**Arabidopsis thaliana HVA22B, HVA22-like protein b**

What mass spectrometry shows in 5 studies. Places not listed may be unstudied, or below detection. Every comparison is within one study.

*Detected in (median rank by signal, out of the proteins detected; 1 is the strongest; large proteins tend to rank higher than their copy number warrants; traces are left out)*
  seed — no. 120 of 4400 (2 studies)
  dry seed — no. 110 of 2800 (1 study)

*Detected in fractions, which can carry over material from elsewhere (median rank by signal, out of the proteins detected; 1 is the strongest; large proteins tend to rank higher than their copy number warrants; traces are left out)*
  seed, polysomes — no. 29 of 5300 (1 study)
  seed, monosomes — no. 210 of 6300 (1 study)

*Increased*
  seeds of Arabidopsis thaliana accession Cvi-0 vs seeds of Arabidopsis thaliana accession Col-0 | Cvi-0 vs Col-0, imbibed seeds, monosomal fraction | 11× (n=3)
  seeds of Arabidopsis thaliana accession Cvi-0 vs seeds of Arabidopsis thaliana accession Col-0 | Cvi-0 vs Col-0, imbibed seeds, polysomal fraction | 9× (n=3)

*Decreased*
  dry seeds of Arabidopsis thaliana | YFP-AFP2 overexpression vs dwa1 dwa2 double mutant, both in dwa1 dwa2 background | 1.8× (n=3)
  seeds of Arabidopsis thaliana accession Col-0 | imbibed (48 h) vs after-ripened seeds, monosomal fraction | 13× (n=3)
  seeds of Arabidopsis thaliana accession Col-0 | imbibed (48 h) vs freshly harvested seeds, polysomal fraction | 14× (n=3)
  whole seedlings of Arabidopsis thaliana Col-0 grown 3 days in the dark | 72 h white light vs 0 h (etiolated) | 3.1× (n=3)
  whole seedlings of Arabidopsis thaliana Col-0 grown 3 days in the dark | 96 h white light vs 0 h (etiolated) | 2.7× (n=3)